PRPL4, Plastid ribosomal protein L4, Chlamydomonas reinhardtii [CHLRE_11g479500v5]

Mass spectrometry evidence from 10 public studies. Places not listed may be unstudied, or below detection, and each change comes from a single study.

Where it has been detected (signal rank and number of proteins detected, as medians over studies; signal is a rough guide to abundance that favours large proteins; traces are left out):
cultured cells	#360 of 1900 (9 studies, middle half 280 to 400)

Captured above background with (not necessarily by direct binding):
anti-HA pull-downs from Chlamydomonas reinhardtii cells | HA-tagged uL5 pull-down (chloramphenicol) vs untagged control pull-down | 17x (n=3)
anti-HA pull-downs from Chlamydomonas reinhardtii cells | HA-tagged uS3 pull-down (chloramphenicol) vs wild-type untagged control pull-down | 24x (n=3)